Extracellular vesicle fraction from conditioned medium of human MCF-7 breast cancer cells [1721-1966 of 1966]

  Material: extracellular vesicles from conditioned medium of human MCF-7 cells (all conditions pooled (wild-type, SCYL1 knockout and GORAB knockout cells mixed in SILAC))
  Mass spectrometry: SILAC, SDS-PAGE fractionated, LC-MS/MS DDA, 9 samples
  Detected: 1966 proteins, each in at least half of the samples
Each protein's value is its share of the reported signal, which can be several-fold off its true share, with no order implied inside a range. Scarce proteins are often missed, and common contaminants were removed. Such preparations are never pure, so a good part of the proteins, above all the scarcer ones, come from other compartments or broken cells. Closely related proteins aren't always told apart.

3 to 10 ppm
symbol	name	known_location
ACIN1	Apoptotic chromatin condensation inducer in the nucleus	nucleus and nucleoplasm
ACTR1B	Beta-centractin	cytoplasm and cytoskeleton
ANLN	Anillin	nucleus and cytoplasm
ARHGEF1	Rho guanine nucleotide exchange factor 1	cytoplasm and membrane
CHMP1A	Charged multivesicular body protein 1a	cytoplasm and endosome membrane
CMTR1	Cap-specific mRNA (nucleoside-2'-O-)-methyltransferase 1	nucleus
COG4	Conserved oligomeric Golgi complex subunit 4	cytoplasm and cytosol
CXCL16	C-X-C motif chemokine 16	cell membrane and secreted
DHPS	Deoxyhypusine synthase	
EFNA1	Ephrin-A1	cell membrane and secreted
GALNT2	Polypeptide N-acetylgalactosaminyltransferase 2	Golgi and secreted
GMDS	GDP-mannose 4,6 dehydratase	
HERC2	E3 ubiquitin-protein ligase HERC2	cytoplasm and cytoskeleton
IDI1	Isopentenyl-diphosphate Delta-isomerase 1	peroxisome
IPO8	Importin-8	cytoplasm and nucleus
LAMB3	Laminin subunit beta-3	secreted and extracellular space
LLPH	Protein LLP homolog	nucleus and nucleolus
LRRC59	Leucine-rich repeat-containing protein 59	microsome membrane and endoplasmic reticulum
MATN2	Matrilin-2	secreted
NDST1	Bifunctional heparan sulfate N-deacetylase/N-sulfotransferase 1	Golgi
NOP2	28S rRNA (cytosine(4447)-C(5))-methyltransferase	nucleus and nucleolus
PDLIM1	PDZ and LIM domain protein 1	cytoplasm and cytoskeleton
PRPS2	Ribose-phosphate pyrophosphokinase 2	
RBBP5	Retinoblastoma-binding protein 5	nucleus
RRAS	Ras-related protein R-Ras	cell membrane
SAFB2	Scaffold attachment factor B2	cytoplasm and nucleus
SLC38A10	Solute carrier family 38 member 10	membrane
SMCHD1	Structural maintenance of chromosomes flexible hinge domain-containing protein 1	chromosome
SYTL2	Synaptotagmin-like protein 2	cytoplasm and cell membrane
THADA	tRNA (32-2'-O)-methyltransferase regulator THADA	
TNXB	Tenascin-X	secreted and extracellular space
TRA2A	Transformer-2 protein homolog alpha	nucleus
UBE4B	Ubiquitin conjugation factor E4 B	cytoplasm and nucleus
YES1/SRC	Tyrosine-protein kinase Yes	cell membrane and cytoplasm
YLPM1	YLP motif-containing protein 1	nucleus

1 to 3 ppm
gene	protein	known_location
AACS	Acetoacetyl-CoA synthetase	cytoplasm and cytosol
ABCC5	ATP-binding cassette sub-family C member 5	basolateral cell membrane and Golgi
ACSS2	Acetyl-coenzyme A synthetase, cytoplasmic	cytoplasm and cytosol
ADPRS	ADP-ribosylhydrolase ARH3	nucleus and cytoplasm
AGO1	Protein argonaute-1	cytoplasm and p-body
AKR1B1	Aldo-keto reductase family 1 member B1	cytoplasm
ALYREF	THO complex subunit 4	nucleus and cytoplasm
AMDHD2	N-acetylglucosamine-6-phosphate deacetylase	
AMOTL1	Angiomotin-like protein 1	cell junction and tight junction
ANO6	Anoctamin-6	cell membrane
APPL1	DCC-interacting protein 13-alpha	early endosome membrane and nucleus
ARHGAP5	Rho GTPase-activating protein 5	cytoplasm and cell membrane
ARIH1	E3 ubiquitin-protein ligase ARIH1	cytoplasm and nucleus
ATP5F1A	ATP synthase F(1) complex subunit alpha, mitochondrial	mitochondrion and cell membrane
ATP5MG	ATP synthase F(0) complex subunit g, mitochondrial	mitochondrion
ATP6V1B2/ATP6V1B1	V-type proton ATPase subunit B, brain isoform	apical cell membrane and melanosome
ATP6V1C1	V-type proton ATPase subunit C 1	cytoplasmic vesicle and secretory vesicle
ATR	Serine/threonine-protein kinase ATR	nucleus and chromosome
B2M	Beta-2-microglobulin	secreted and cell surface
B3GNT3	N-acetyllactosaminide beta-1,3-N-acetylglucosaminyltransferase 3	Golgi
BABAM1	BRISC and BRCA1-A complex member 1	cytoplasm and nucleus
BTAF1	TATA-binding protein-associated factor 172	nucleus
CAP2	Adenylyl cyclase-associated protein 2	cell membrane
CD2AP	CD2-associated protein	cytoplasm and cytoskeleton
CD55	Complement decay-accelerating factor	cell membrane and secreted
CHID1	Chitinase domain-containing protein 1	secreted and lysosome
CHMP1B	Charged multivesicular body protein 1b	cytoplasm and cytosol
CHMP5	Charged multivesicular body protein 5	cytoplasm and cytosol
CHST15	Carbohydrate sulfotransferase 15	Golgi
CILP2	Cartilage intermediate layer protein 2	secreted and extracellular space
CKMT1A	Creatine kinase U-type, mitochondrial	mitochondrion
CLN5	Bis(monoacylglycero)phosphate synthase CLN5	lysosome and membrane
COCH	Cochlin	secreted and extracellular space
COTL1	Coactosin-like protein	cytoplasm and cytoskeleton
CPD	Carboxypeptidase D	cell membrane
CSNK2A1/CSNK2A3	Casein kinase II subunit alpha	nucleus
CTBP2	C-terminal-binding protein 2	nucleus and synapse
CTSV	Cathepsin L2	lysosome
DCAF7	DDB1- and CUL4-associated factor 7	cytoplasm and nucleus
DCTN6	Dynactin subunit 6	cytoplasm and cytoskeleton
DDX19A/DDX19B	ATP-dependent RNA helicase DDX19A	cytoplasm and nucleus
DDX21	Nucleolar RNA helicase 2	nucleus and nucleolus
DDX46	Probable ATP-dependent RNA helicase DDX46	nucleus and cajal body
DMXL2	DmX-like protein 2	cytoplasmic vesicle and secretory vesicle
DNAJB11	DnaJ homolog subfamily B member 11	endoplasmic reticulum
DYNLL2	Dynein light chain 2, cytoplasmic	cytoplasm and cytoskeleton
EGFR	Epidermal growth factor receptor	cell membrane and endoplasmic reticulum
EIF1AX/EIF1AY	Eukaryotic translation initiation factor 1A, X-chromosomal	cytoplasm
EIF2B3	Translation initiation factor eIF2B subunit gamma	cytoplasm and cytosol
ENAH	Protein enabled homolog	cytoplasm and cytoskeleton
EPB41L1	Band 4.1-like protein 1	cytoplasm and cytoskeleton
EPHA1	Ephrin type-A receptor 1	cell membrane
EPHA4	Ephrin type-A receptor 4	cell membrane and cell projection
ERAP1	Endoplasmic reticulum aminopeptidase 1	endoplasmic reticulum
ESYT1	Extended synaptotagmin-1	endoplasmic reticulum and cell membrane
EXOSC9	Exosome complex component RRP45	cytoplasm and nucleus
EXT2	Exostosin-2	Golgi and endoplasmic reticulum
FBL	rRNA 2'-O-methyltransferase fibrillarin	nucleus and nucleolus
FCSK	L-fucose kinase	
FKBP3	Peptidyl-prolyl cis-trans isomerase FKBP3	nucleus
FNBP4	Formin-binding protein 4	
FNTA	Protein farnesyltransferase/geranylgeranyltransferase type-1 subunit alpha	
FUT8	Alpha-(1,6)-fucosyltransferase	Golgi
GALNT10	Polypeptide N-acetylgalactosaminyltransferase 10	Golgi
GAS6	Growth arrest-specific protein 6	secreted
GATD3	Glutamine amidotransferase-like class 1 domain-containing protein 3, mitochondrial	mitochondrion
GNL1	Guanine nucleotide-binding protein-like 1	
GPC4	Glypican-4	cell membrane and secreted
GSK3B	Glycogen synthase kinase-3 beta	cytoplasm and nucleus
HBS1L	HBS1-like protein	cytoplasm
HDHD2	Haloacid dehalogenase-like hydrolase domain-containing protein 2	
HECTD4	Probable E3 ubiquitin-protein ligase HECTD4	membrane
HGH1	Protein HGH1 homolog	
HGS	Hepatocyte growth factor-regulated tyrosine kinase substrate	cytoplasm and early endosome membrane
HMGN2	Non-histone chromosomal protein HMG-17	nucleus and cytoplasm
HNRNPA0	Heterogeneous nuclear ribonucleoprotein A0	nucleus
HSPBP1	Hsp70-binding protein 1	
HTATIP2	Protein HTATIP2	cytoplasm
IDH2	Isocitrate dehydrogenase [NADP], mitochondrial	mitochondrion
IFI30	Gamma-interferon-inducible lysosomal thiol reductase	secreted and lysosome
ISYNA1	Inositol-3-phosphate synthase 1	cytoplasm
KLC1	Kinesin light chain 1	cell projection and growth cone
KPNA6	Importin subunit alpha-7	
KYAT3	Kynurenine--oxoglutarate transaminase 3	
L1RE1	LINE-1 retrotransposable element ORF1 protein	nucleus and nucleolus
LCMT1	Leucine carboxyl methyltransferase 1	
LIPA	Lysosomal acid lipase/cholesteryl ester hydrolase	lysosome
LMCD1	LIM and cysteine-rich domains protein 1	cytoplasm and nucleus
LRG1	Leucine-rich alpha-2-glycoprotein	secreted
LSM2	U6 snRNA-associated Sm-like protein LSm2	nucleus
LTBP2	Latent-transforming growth factor beta-binding protein 2	secreted and extracellular space
LTBP4	Latent-transforming growth factor beta-binding protein 4	secreted and extracellular space
MAP1B	Microtubule-associated protein 1B	cytoplasm and cytoskeleton
MAP2K2	Dual specificity mitogen-activated protein kinase kinase 2	cytoplasm and membrane
MAPK3	Mitogen-activated protein kinase 3	cytoplasm and nucleus
MAPK9/MAPK10	Mitogen-activated protein kinase 9	cytoplasm and nucleus
MGAT2	Alpha-1,6-mannosyl-glycoprotein 2-beta-N-acetylglucosaminyltransferase	Golgi
MRPL57	Large ribosomal subunit protein mL63	mitochondrion
MUC2	Mucin-2	secreted
MYL12A/MYL12B/MYL9	Myosin regulatory light chain 12A	
NAE1	NEDD8-activating enzyme E1 regulatory subunit	cell membrane
NBEAL1	Neurobeachin-like protein 1	
NF1	Neurofibromin	nucleus and nucleolus
NIPSNAP3A	Protein NipSnap homolog 3A	cytoplasm and cytosol
NOL6	Nucleolar protein 6	nucleus and nucleolus
NUP205	Nuclear pore complex protein Nup205	nucleus and nuclear pore complex
OXR1	Oxidation resistance protein 1	mitochondrion
PAAF1	Proteasomal ATPase-associated factor 1	
PACS1	Phosphofurin acidic cluster sorting protein 1	Golgi
PBK	Lymphokine-activated killer T-cell-originated protein kinase	
PCDHGB5	Protocadherin gamma-B5	cell membrane
PCK2	Phosphoenolpyruvate carboxykinase [GTP], mitochondrial	mitochondrion
PDS5A	Sister chromatid cohesion protein PDS5 homolog A	nucleus
PELP1	Proline-, glutamic acid- and leucine-rich protein 1	nucleus and nucleolus
PEX19/DCAF8	Peroxisomal biogenesis factor 19	cytoplasm and peroxisome
PHF5A	PHD finger-like domain-containing protein 5A	nucleus
PITPNB	Phosphatidylinositol transfer protein beta isoform	Golgi and endoplasmic reticulum
PLXDC2	Plexin domain-containing protein 2	membrane
POLR1C	DNA-directed RNA polymerases I and III subunit RPAC1	nucleus and nucleolus
POLR2H	DNA-directed RNA polymerases I, II, and III subunit RPABC3	nucleus and nucleolus
PPA2	Inorganic pyrophosphatase 2, mitochondrial	mitochondrion
PTK2	Focal adhesion kinase 1	cell junction and focal adhesion
PXN	Paxillin	cytoplasm and cytoskeleton
QNG1	Queuosine 5'-phosphate N-glycosylase/hydrolase	
RAB25	Ras-related protein Rab-25	cell membrane and cytoplasmic vesicle
RAB31	Ras-related protein Rab-31	Golgi and early endosome
RAB3GAP1	Rab3 GTPase-activating protein catalytic subunit	cytoplasm and endoplasmic reticulum
RACGAP1	Rac GTPase-activating protein 1	nucleus and cytoplasm
RALGAPA1	Ral GTPase-activating protein subunit alpha-1	cytoplasm and nucleus
RCN1	Reticulocalbin-1	endoplasmic reticulum
RELA	Transcription factor p65	nucleus and cytoplasm
RELN	Reelin	secreted and extracellular space
REPS1	RalBP1-associated Eps domain-containing protein 1	membrane and clathrin-coated pit
RICTOR	Rapamycin-insensitive companion of mTOR	cell membrane and endoplasmic reticulum
RPA1	Replication protein A 70 kDa DNA-binding subunit	nucleus and pml body
RPL36A/RPL36AL	Large ribosomal subunit protein eL42	cytoplasm
RPL38	Large ribosomal subunit protein eL38	cytoplasm
RUFY1	RUN and FYVE domain-containing protein 1	early endosome membrane
S100A8	Protein S100-A8	secreted and cytoplasm
S100A9	Protein S100-A9	secreted and cytoplasm
SCAMP4	Secretory carrier-associated membrane protein 4	membrane
SDSL	Serine dehydratase-like	
SHOC2	Leucine-rich repeat protein SHOC-2	cytoplasm and nucleus
SLC25A3	Solute carrier family 25 member 3	mitochondrion
SLC4A7	Sodium bicarbonate cotransporter 3	basolateral cell membrane and apical cell membrane
SLC6A9	Sodium- and chloride-dependent glycine transporter 1	cell membrane
SLIT1	Slit homolog 1 protein	secreted
SLTM	SAFB-like transcription modulator	nucleus
SMARCA2	SWI/SNF-related matrix-associated actin-dependent regulator of chromatin subfamily A member 2	nucleus
SMU1	WD40 repeat-containing protein SMU1	cytoplasm and nucleus
SMYD5	Protein-lysine N-trimethyltransferase SMYD5	cytoplasm
SNAP23	Synaptosomal-associated protein 23	cell membrane and synapse
SNED1	Sushi, nidogen and EGF-like domain-containing protein 1	secreted and extracellular space
SNRPB2	U2 small nuclear ribonucleoprotein B''	nucleus
SNX6	Sorting nexin-6	early endosome and early endosome membrane
SRSF5	Serine/arginine-rich splicing factor 5	nucleus
STK10	Serine/threonine-protein kinase 10	cell membrane
SULT2B1	Sulfotransferase 2B1	cytoplasm and cytosol
SUMO1	Small ubiquitin-related modifier 1	nucleus and cytoplasm
TGOLN2	Trans-Golgi network integral membrane protein 2	cell membrane and Golgi
THUMPD3	tRNA (guanine(6)-N(2))-methyltransferase THUMP3	cytoplasm
TMED2	Transmembrane emp24 domain-containing protein 2	cytoplasmic vesicle membrane and cytoplasmic vesicle
TRAPPC10	Trafficking protein particle complex subunit 10	Golgi
TRAPPC3	Trafficking protein particle complex subunit 3	Golgi and endoplasmic reticulum
TTC1	Tetratricopeptide repeat protein 1	
UACA	Uveal autoantigen with coiled-coil domains and ankyrin repeats	nucleus and cytoplasm
UBE2I	SUMO-conjugating enzyme UBC9	nucleus and cytoplasm
UBE2Z	Ubiquitin-conjugating enzyme E2 Z	cytoplasm and nucleus
UROD	Uroporphyrinogen decarboxylase	cytoplasm and cytosol
USP13	Ubiquitin carboxyl-terminal hydrolase 13	cytoplasm
USP19	Ubiquitin carboxyl-terminal hydrolase 19	endoplasmic reticulum
UTP25	U3 small nucleolar RNA-associated protein 25 homolog	nucleus and nucleolus
VAMP8	Vesicle-associated membrane protein 8	lysosome and early endosome membrane
VANGL1	Vang-like protein 1	cell membrane
VAPA	Vesicle-associated membrane protein-associated protein A	endoplasmic reticulum and cell membrane
VPS18	Vacuolar protein sorting-associated protein 18 homolog	late endosome membrane and lysosome
VPS37C	Vacuolar protein sorting-associated protein 37C	late endosome membrane
WWP1	NEDD4-like E3 ubiquitin-protein ligase WWP1	cytoplasm and cell membrane
WWP2	NEDD4-like E3 ubiquitin-protein ligase WWP2	nucleus
YBX3	Y-box-binding protein 3	cytoplasm and nucleus
ZC3H4	Zinc finger CCCH domain-containing protein 4	chromosome
ZNF185	Zinc finger protein 185	cytoplasm and cytoskeleton

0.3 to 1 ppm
gene_name	protein	known_location
ARL6IP5	PRA1 family protein 3	endoplasmic reticulum and cell membrane
BCAS2	Pre-mRNA-splicing factor SPF27	nucleus and nucleolus
CDC42BPG	Serine/threonine-protein kinase MRCK gamma	cytoplasm
CSRP1	Cysteine and glycine-rich protein 1	nucleus
DNAJB1	DnaJ homolog subfamily B member 1	cytoplasm and nucleus
EPM2AIP1	EPM2A-interacting protein 1	endoplasmic reticulum
FAHD1	Oxaloacetate tautomerase FAHD1, mitochondrial	mitochondrion and cytoplasm
GOLIM4	Golgi integral membrane protein 4	Golgi and endosome membrane
GRWD1	Glutamate-rich WD repeat-containing protein 1	nucleus and nucleolus
GTF3C3	General transcription factor 3C polypeptide 3	nucleus
H1-10	Histone H1.10	nucleus and chromosome
IMPDH1	Inosine-5'-monophosphate dehydrogenase 1	cytoplasm and nucleus
LPAR2	Lysophosphatidic acid receptor 2	cell surface and cell membrane
MARVELD3	MARVEL domain-containing protein 3	membrane and cell junction
MEAK7	MTOR-associated protein MEAK7	membrane and cytoplasm
MUC16	Mucin-16	cell membrane and secreted
PPID	Peptidyl-prolyl cis-trans isomerase D	cytoplasm and nucleus
PPP3CB	Serine/threonine-protein phosphatase 2B catalytic subunit beta isoform	cytoplasm
PRP4K	Serine/threonine-protein kinase PRP4 homolog	nucleus and chromosome
RCOR1	REST corepressor 1	nucleus
REPIN1	DNA-binding protein REPIN1	nucleus and cytoplasm
RPRD1B	Regulation of nuclear pre-mRNA domain-containing protein 1B	nucleus
RRP12	RRP12-like protein	nucleus and nucleolus
SBF1	Myotubularin-related protein 5	cytoplasm and perinuclear region
SPECC1	Cytospin-B	nucleus and membrane
TCAF1	TRPM8 channel-associated factor 1	cell membrane
TUFM	Elongation factor Tu, mitochondrial	mitochondrion
WDR47	WD repeat-containing protein 47	cytoplasm and cytoskeleton

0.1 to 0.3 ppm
symbol	name	known_location
TRPS1	Zinc finger transcription factor Trps1	nucleus